**DNAH10 Dynein axonemal heavy chain 10, Bos taurus**

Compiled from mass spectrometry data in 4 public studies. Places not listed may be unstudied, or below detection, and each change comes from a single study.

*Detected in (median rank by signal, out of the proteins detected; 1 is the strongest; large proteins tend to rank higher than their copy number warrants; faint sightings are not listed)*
skeletal muscle; no. 120 of 220 (1 study)
longissimus thoracis muscle; no. 320 of 600 (1 study)
sperm; no. 710 of 2100 (2 studies, 490 to 920)